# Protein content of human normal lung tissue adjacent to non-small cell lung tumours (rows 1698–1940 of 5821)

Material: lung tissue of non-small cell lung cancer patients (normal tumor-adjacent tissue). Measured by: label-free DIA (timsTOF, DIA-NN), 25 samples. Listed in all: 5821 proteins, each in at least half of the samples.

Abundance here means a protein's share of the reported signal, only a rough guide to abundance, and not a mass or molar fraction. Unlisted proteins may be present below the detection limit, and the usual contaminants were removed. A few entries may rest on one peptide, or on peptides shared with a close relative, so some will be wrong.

| Gene | Description | Share (ppm) | Seen in |
| --- | --- | --- | --- |
| HDAC3/HDAC1/HDAC2 | Histone deacetylase 3 | 75 | 25/25 |
| SLCO2A1 | Solute carrier organic anion transporter family member 2A1 | 75 | 25/25 |
| TPP2 | Tripeptidyl-peptidase 2 | 75 | 25/25 |
| PRRC1 | Protein PRRC1 | 75 | 25/25 |
| CHMP1A | Charged multivesicular body protein 1a | 75 | 25/25 |
| LCN2 | Neutrophil gelatinase-associated lipocalin | 75 | 25/25 |
| CSK | Tyrosine-protein kinase CSK | 75 | 25/25 |
| BLMH | Bleomycin hydrolase | 74 | 25/25 |
| UFC1 | Ubiquitin-fold modifier-conjugating enzyme 1 | 74 | 25/25 |
| EIF2AK2 | Interferon-induced, double-stranded RNA-activated protein kinase | 74 | 25/25 |
| YBX3/YBX1/YBX2 | Y-box-binding protein 3 | 74 | 25/25 |
| TP53I3 | Quinone oxidoreductase PIG3 | 74 | 25/25 |
| SARG | Specifically androgen-regulated gene protein | 74 | 25/25 |
| DDX6 | Probable ATP-dependent RNA helicase DDX6 | 74 | 25/25 |
| PRMT1 | Protein arginine N-methyltransferase 1 | 74 | 25/25 |
| PLIN3 | Perilipin-3 | 74 | 25/25 |
| PTRHD1 | Putative peptidyl-tRNA hydrolase PTRHD1 | 74 | 25/25 |
| SAE1 | SUMO-activating enzyme subunit 1 | 74 | 25/25 |
| SF3A1 | Splicing factor 3A subunit 1 | 74 | 25/25 |
| NCSTN | Nicastrin | 74 | 25/25 |
| ARHGEF1 | Rho guanine nucleotide exchange factor 1 | 74 | 25/25 |
| SF3A3 | Splicing factor 3A subunit 3 | 74 | 25/25 |
| RAB3A | Ras-related protein Rab-3A | 74 | 23/25 |
| TMEM167A | Protein kish-A | 74 | 25/25 |
| BAG2 | BAG family molecular chaperone regulator 2 | 74 | 25/25 |
| LMOD1 | Leiomodin-1 | 73 | 25/25 |
| HPCAL1 | Hippocalcin-like protein 1 | 73 | 25/25 |
| SNTB1 | Beta-1-syntrophin | 73 | 25/25 |
| STXBP3 | Syntaxin-binding protein 3 | 73 | 25/25 |
| EIF5 | Eukaryotic translation initiation factor 5 | 73 | 25/25 |
| SORD | Sorbitol dehydrogenase | 73 | 25/25 |
| C11orf54 | Ester hydrolase C11orf54 | 73 | 25/25 |
| EPDR1 | Mammalian ependymin-related protein 1 | 73 | 25/25 |
| EIF2S2 | Eukaryotic translation initiation factor 2 subunit 2 | 73 | 25/25 |
| LRRFIP1 | Leucine-rich repeat flightless-interacting protein 1 | 73 | 25/25 |
| NIT1 | Deaminated glutathione amidase | 72 | 25/25 |
| PHF5A | PHD finger-like domain-containing protein 5A | 72 | 25/25 |
| SNAP91/PICALM | Clathrin coat assembly protein AP180 | 72 | 25/25 |
| ACSS2 | Acetyl-coenzyme A synthetase, cytoplasmic | 72 | 25/25 |
| SNX1 | Sorting nexin-1 | 72 | 25/25 |
| PLGRKT | Plasminogen receptor (KT) | 72 | 25/25 |
| MANF | Mesencephalic astrocyte-derived neurotrophic factor | 72 | 25/25 |
| RRAS2 | Ras-related protein R-Ras2 | 72 | 25/25 |
| CST3 | Cystatin-C | 72 | 25/25 |
| IL18 | Interleukin-18 | 72 | 25/25 |
| RAB25 | Ras-related protein Rab-25 | 72 | 25/25 |
| PEA15 | Astrocytic phosphoprotein PEA-15 | 72 | 25/25 |
| RBM39 | RNA-binding protein 39 | 72 | 25/25 |
| NOMO1 | BOS complex subunit NOMO1 | 72 | 25/25 |
| MXRA7 | Matrix-remodeling-associated protein 7 | 71 | 25/25 |
| CADM1 | Cell adhesion molecule 1 | 71 | 25/25 |
| MBNL2/MBNL1 | Muscleblind-like protein 2 | 71 | 25/25 |
| CLC | Galectin-10 | 71 | 16/25 |
| DPM3 | Dolichol-phosphate mannosyltransferase subunit 3 | 71 | 25/25 |
| IDH3G | Isocitrate dehydrogenase [NAD] subunit gamma, mitochondrial | 71 | 25/25 |
| PSMB5 | Proteasome subunit beta type-5 | 71 | 25/25 |
| FOLR2 | Folate receptor beta | 71 | 24/25 |
| ARPC1A | Actin-related protein 2/3 complex subunit 1A | 71 | 25/25 |
| LAMP2 | Lysosome-associated membrane glycoprotein 2 | 71 | 25/25 |
| CAB39L/CAB39 | Calcium-binding protein 39-like | 71 | 25/25 |
| DNM1L | Dynamin-1-like protein | 71 | 25/25 |
| TAP1 | Antigen peptide transporter 1 | 71 | 25/25 |
| NENF | Neudesin | 71 | 25/25 |
| CSNK2B | Casein kinase II subunit beta | 71 | 25/25 |
| SPCS1 | Signal peptidase complex subunit 1 | 71 | 25/25 |
| PLXDC2 | Plexin domain-containing protein 2 | 71 | 25/25 |
| BPNT1 | 3'(2'),5'-bisphosphate nucleotidase 1 | 70 | 25/25 |
| NDUFA9 | NADH dehydrogenase [ubiquinone] 1 alpha subcomplex subunit 9, mitochondrial | 70 | 25/25 |
| CYBB | NADPH oxidase 2 | 70 | 25/25 |
| CAND2/CAND1 | Cullin-associated NEDD8-dissociated protein 2 | 70 | 25/25 |
| CYB5B | Cytochrome b5 type B | 70 | 25/25 |
| FKBP5 | Peptidyl-prolyl cis-trans isomerase FKBP5 | 70 | 25/25 |
| CRYL1 | Lambda-crystallin homolog | 70 | 25/25 |
| LACTB | Serine beta-lactamase-like protein LACTB, mitochondrial | 70 | 25/25 |
| PEF1 | Peflin | 69 | 25/25 |
| UBL5 | Ubiquitin-like protein 5 | 69 | 25/25 |
| RDH11 | Retinol dehydrogenase 11 | 69 | 25/25 |
| DYNC1LI1 | Cytoplasmic dynein 1 light intermediate chain 1 | 69 | 25/25 |
| LCK/FYN/YES1/… | Tyrosine-protein kinase Lck | 69 | 23/25 |
| LSM7 | U6 snRNA-associated Sm-like protein LSm7 | 69 | 25/25 |
| TOMM70 | Mitochondrial import receptor subunit TOM70 | 69 | 25/25 |
| CCAR2 | Cell cycle and apoptosis regulator protein 2 | 69 | 25/25 |
| CBX3 | Chromobox protein homolog 3 | 69 | 25/25 |
| BRK1 | Protein BRICK1 | 69 | 25/25 |
| PRKG1 | cGMP-dependent protein kinase 1 | 69 | 25/25 |
| GCLC | Glutamate--cysteine ligase catalytic subunit | 69 | 25/25 |
| ERI3 | ERI1 exoribonuclease 3 | 68 | 25/25 |
| EDF1 | Endothelial differentiation-related factor 1 | 68 | 25/25 |
| ATP6V1C1 | V-type proton ATPase subunit C 1 | 68 | 25/25 |
| CD109 | CD109 antigen | 68 | 25/25 |
| PSMD4 | 26S proteasome non-ATPase regulatory subunit 4 | 68 | 25/25 |
| LPCAT3 | Lysophospholipid acyltransferase 5 | 68 | 25/25 |
| CYP51A1 | Lanosterol 14-alpha demethylase | 68 | 25/25 |
| PRAF2 | PRA1 family protein 2 | 68 | 25/25 |
| ETF1 | Eukaryotic peptide chain release factor subunit 1 | 68 | 25/25 |
| HACD3 | Very-long-chain (3R)-3-hydroxyacyl-CoA dehydratase 3 | 68 | 25/25 |
| YAP1 | Transcriptional coactivator YAP1 | 68 | 25/25 |
| NDUFB9 | NADH dehydrogenase [ubiquinone] 1 beta subcomplex subunit 9 | 68 | 24/25 |
| ATP6V1F | V-type proton ATPase subunit F | 68 | 23/25 |
| SAFB | Scaffold attachment factor B1 | 68 | 25/25 |
| SSRP1 | FACT complex subunit SSRP1 | 68 | 25/25 |
| GNG5 | Guanine nucleotide-binding protein G(I)/G(S)/G(O) subunit gamma-5 | 68 | 25/25 |
| NEXN | Nexilin | 68 | 25/25 |
| VPS4A | Vacuolar protein sorting-associated protein 4A | 68 | 25/25 |
| MAT2B | Methionine adenosyltransferase 2 subunit beta | 68 | 25/25 |
| PCNP | PEST proteolytic signal-containing nuclear protein | 68 | 25/25 |
| EFTUD2 | 116 kDa U5 small nuclear ribonucleoprotein component | 68 | 25/25 |
| COPS3 | COP9 signalosome complex subunit 3 | 68 | 25/25 |
| NAP1L1 | Nucleosome assembly protein 1-like 1 | 68 | 25/25 |
| TPR | Nucleoprotein TPR | 68 | 25/25 |
| NCF2 | Neutrophil cytosol factor 2 | 67 | 25/25 |
| UBA2 | SUMO-activating enzyme subunit 2 | 67 | 25/25 |
| CISD2 | CDGSH iron-sulfur domain-containing protein 2 | 67 | 24/25 |
| ADD2 | Beta-adducin | 67 | 24/25 |
| MAP1S | Microtubule-associated protein 1S | 67 | 25/25 |
| GPD1 | Glycerol-3-phosphate dehydrogenase [NAD(+)], cytoplasmic | 67 | 25/25 |
| GCDH | Glutaryl-CoA dehydrogenase, mitochondrial | 67 | 25/25 |
| ERO1A | ERO1-like protein alpha | 67 | 25/25 |
| GUSB | Beta-glucuronidase | 67 | 25/25 |
| MT-ATP6 | ATP synthase F(0) complex subunit a | 67 | 24/25 |
| SH3GLB1 | Endophilin-B1 | 67 | 25/25 |
| ADSS2 | Adenylosuccinate synthetase isozyme 2 | 67 | 25/25 |
| IGKV2-24 | Immunoglobulin kappa variable 2-24 | 67 | 25/25 |
| DIAPH1 | Protein diaphanous homolog 1 | 67 | 25/25 |
| SAMM50 | Sorting and assembly machinery component 50 homolog | 66 | 25/25 |
| GNG2 | Guanine nucleotide-binding protein G(I)/G(S)/G(O) subunit gamma-2 | 66 | 25/25 |
| CCS | Copper chaperone for superoxide dismutase | 66 | 25/25 |
| SLC27A1 | Long-chain fatty acid transport protein 1 | 66 | 25/25 |
| LDHAL6B | L-lactate dehydrogenase A-like 6B | 66 | 23/25 |
| MMP9 | Matrix metalloproteinase-9 | 66 | 25/25 |
| ABCD3 | ATP-binding cassette sub-family D member 3 | 66 | 25/25 |
| SMARCA5/SMARCA1 | SWI/SNF-related matrix-associated actin-dependent regulator of chromatin subfamily A member 5 | 66 | 25/25 |
| ACAD9 | Complex I assembly factor ACAD9, mitochondrial | 66 | 25/25 |
| TOR1AIP1 | Torsin-1A-interacting protein 1 | 66 | 25/25 |
| RPA1 | Replication protein A 70 kDa DNA-binding subunit | 66 | 25/25 |
| PTGR1 | Prostaglandin reductase 1 | 66 | 25/25 |
| STT3B | Dolichyl-diphosphooligosaccharide--protein glycosyltransferase subunit STT3B | 66 | 25/25 |
| ENG | Endoglin | 66 | 25/25 |
| EIF4G2 | Eukaryotic translation initiation factor 4 gamma 2 | 66 | 25/25 |
| ALDH16A1 | Aldehyde dehydrogenase family 16 member A1 | 66 | 25/25 |
| AKR1C4/AKR1C3/AKR1C2/… | Aldo-keto reductase family 1 member C4 | 66 | 25/25 |
| ARPC5L | Actin-related protein 2/3 complex subunit 5-like protein | 65 | 23/25 |
| DKC1 | H/ACA ribonucleoprotein complex subunit DKC1 | 65 | 25/25 |
| PAIP1 | Polyadenylate-binding protein-interacting protein 1 | 65 | 25/25 |
| SF3A2 | Splicing factor 3A subunit 2 | 65 | 25/25 |
| PON2 | Serum paraoxonase/arylesterase 2 | 65 | 24/25 |
| ALDH4A1 | Delta-1-pyrroline-5-carboxylate dehydrogenase, mitochondrial | 65 | 25/25 |
| SPN | Leukosialin | 65 | 25/25 |
| SCAMP2 | Secretory carrier-associated membrane protein 2 | 65 | 25/25 |
| DHCR7 | 7-dehydrocholesterol reductase | 65 | 25/25 |
| CNIH4 | Protein cornichon homolog 4 | 65 | 19/25 |
| AHSP | Alpha-hemoglobin-stabilizing protein | 65 | 20/25 |
| DNM3 | Dynamin-3 | 65 | 24/25 |
| EML1 | Echinoderm microtubule-associated protein-like 1 | 65 | 25/25 |
| YKT6 | Synaptobrevin homolog YKT6 | 65 | 25/25 |
| IFITM3 | Interferon-induced transmembrane protein 3 | 65 | 25/25 |
| SNCA | Alpha-synuclein | 65 | 25/25 |
| NACA | Nascent polypeptide-associated complex subunit alpha, muscle-specific form | 65 | 25/25 |
| LTBP4 | Latent-transforming growth factor beta-binding protein 4 | 65 | 25/25 |
| RABGEF1 | Rab5 GDP/GTP exchange factor | 65 | 21/25 |
| CYBC1 | Cytochrome b-245 chaperone 1 | 65 | 23/25 |
| CPSF6 | Cleavage and polyadenylation specificity factor subunit 6 | 65 | 25/25 |
| TNPO2 | Transportin-2 | 64 | 25/25 |
| PAPSS1 | Bifunctional 3'-phosphoadenosine 5'-phosphosulfate synthase 1 | 64 | 25/25 |
| CUL3 | Cullin-3 | 64 | 25/25 |
| SLK | STE20-like serine/threonine-protein kinase | 64 | 25/25 |
| BCLAF1 | Bcl-2-associated transcription factor 1 | 64 | 25/25 |
| IDH3B | Isocitrate dehydrogenase [NAD] subunit beta, mitochondrial | 64 | 25/25 |
| RAB9A | Ras-related protein Rab-9A | 64 | 25/25 |
| NEK7/NEK6 | Serine/threonine-protein kinase Nek7 | 64 | 25/25 |
| CXCL17 | C-X-C motif chemokine 17 | 64 | 25/25 |
| ITGA2 | Integrin alpha-2 | 64 | 25/25 |
| LGMN | Legumain | 64 | 25/25 |
| EIF3H | Eukaryotic translation initiation factor 3 subunit H | 64 | 25/25 |
| HCFC1 | Host cell factor 1 | 64 | 25/25 |
| ACIN1 | Apoptotic chromatin condensation inducer in the nucleus | 64 | 25/25 |
| ARPIN | Arpin | 64 | 25/25 |
| U2SURP | U2 snRNP-associated SURP motif-containing protein | 64 | 25/25 |
| TOLLIP | Toll-interacting protein | 64 | 25/25 |
| MCCC2 | Methylcrotonoyl-CoA carboxylase beta chain, mitochondrial | 64 | 25/25 |
| NPTN | Neuroplastin | 64 | 25/25 |
| TMCO1 | Calcium load-activated calcium channel | 63 | 25/25 |
| ME1 | NADP-dependent malic enzyme | 63 | 25/25 |
| S100A12 | Protein S100-A12 | 63 | 25/25 |
| LARS1 | Leucine--tRNA ligase, cytoplasmic | 63 | 25/25 |
| GLTP | Glycolipid transfer protein | 63 | 25/25 |
| LUC7L/LUC7L2 | Putative RNA-binding protein Luc7-like 1 | 63 | 25/25 |
| TIMM9 | Mitochondrial import inner membrane translocase subunit Tim9 | 63 | 25/25 |
| CACYBP | Calcyclin-binding protein | 63 | 25/25 |
| RAB23 | Ras-related protein Rab-23 | 63 | 25/25 |
| AFDN | Afadin | 63 | 25/25 |
| NDUFB1 | NADH dehydrogenase [ubiquinone] 1 beta subcomplex subunit 1 | 63 | 23/25 |
| CFAP20 | Cilia- and flagella-associated protein 20 | 63 | 25/25 |
| PRKAG1 | 5'-AMP-activated protein kinase subunit gamma-1 | 63 | 25/25 |
| TSG101 | Tumor susceptibility gene 101 protein | 63 | 25/25 |
| DDX19A/DDX19B | ATP-dependent RNA helicase DDX19A | 63 | 25/25 |
| LRPAP1 | Alpha-2-macroglobulin receptor-associated protein | 63 | 25/25 |
| NIBAN1 | Protein Niban 1 | 63 | 25/25 |
| ADH1C | Alcohol dehydrogenase 1C | 63 | 20/25 |
| APPL1 | DCC-interacting protein 13-alpha | 63 | 25/25 |
| SULT1A3/SULT1A4 | Sulfotransferase 1A3 | 63 | 25/25 |
| GGCT | Gamma-glutamylcyclotransferase | 63 | 25/25 |
| EIF3G | Eukaryotic translation initiation factor 3 subunit G | 63 | 25/25 |
| VAPB | Vesicle-associated membrane protein-associated protein B/C | 63 | 25/25 |
| SCFD1 | Sec1 family domain-containing protein 1 | 63 | 25/25 |
| ERMP1 | Endoplasmic reticulum metallopeptidase 1 | 63 | 25/25 |
| NDUFA6 | NADH dehydrogenase [ubiquinone] 1 alpha subcomplex subunit 6 | 63 | 25/25 |
| PPP2R5D | Serine/threonine-protein phosphatase 2A 56 kDa regulatory subunit delta isoform | 62 | 25/25 |
| PXMP4 | Peroxisomal membrane protein 4 | 62 | 25/25 |
| RFTN1 | Raftlin | 62 | 25/25 |
| SYNM | Synemin | 62 | 25/25 |
| BTF3L4 | Transcription factor BTF3 homolog 4 | 62 | 25/25 |
| FUCA1 | Tissue alpha-L-fucosidase | 62 | 25/25 |
| IFIT3 | Interferon-induced protein with tetratricopeptide repeats 3 | 62 | 25/25 |
| TOM1 | Target of Myb1 membrane trafficking protein | 62 | 25/25 |
| SNX9 | Sorting nexin-9 | 62 | 25/25 |
| VBP1 | Prefoldin subunit 3 | 62 | 25/25 |
| NDUFAB1 | Acyl carrier protein, mitochondrial | 62 | 25/25 |
| CD99 | CD99 antigen | 62 | 25/25 |
| SRSF5 | Serine/arginine-rich splicing factor 5 | 62 | 25/25 |
| CTBP1 | C-terminal-binding protein 1 | 62 | 25/25 |
| FIS1 | Mitochondrial fission 1 protein | 62 | 25/25 |
| SNAP23 | Synaptosomal-associated protein 23 | 61 | 25/25 |
| SCGB1A1 | Uteroglobin | 61 | 25/25 |
| CPT1A | Carnitine O-palmitoyltransferase 1, liver isoform | 61 | 25/25 |
| TMED5 | Transmembrane emp24 domain-containing protein 5 | 61 | 25/25 |
| COLGALT1 | Procollagen galactosyltransferase 1 | 61 | 25/25 |
| VAMP3 | Vesicle-associated membrane protein 3 | 61 | 24/25 |
| TMED2 | Transmembrane emp24 domain-containing protein 2 | 61 | 25/25 |
| CORO7 | Coronin-7 | 61 | 25/25 |
| PURB | Transcriptional regulator protein Pur-beta | 61 | 25/25 |
| ABHD16A | Phosphatidylserine lipase ABHD16A | 61 | 25/25 |
| MICOS13 | MICOS complex subunit MIC13 | 61 | 25/25 |
| SON | Protein SON | 61 | 25/25 |
| STXBP1 | Syntaxin-binding protein 1 | 61 | 25/25 |
| PIN1 | Peptidyl-prolyl cis-trans isomerase NIMA-interacting 1 | 61 | 22/25 |
| ARFIP1 | Arfaptin-1 | 61 | 25/25 |
| AGK | Acylglycerol kinase, mitochondrial | 61 | 25/25 |
| RHOB | Rho-related GTP-binding protein RhoB | 61 | 25/25 |
| PCCA | Propionyl-CoA carboxylase alpha chain, mitochondrial | 61 | 25/25 |
| MRC2 | C-type mannose receptor 2 | 60 | 25/25 |
| QPRT | Nicotinate-nucleotide pyrophosphorylase [carboxylating] | 60 | 25/25 |
| POGLUT3 | Protein O-glucosyltransferase 3 | 60 | 25/25 |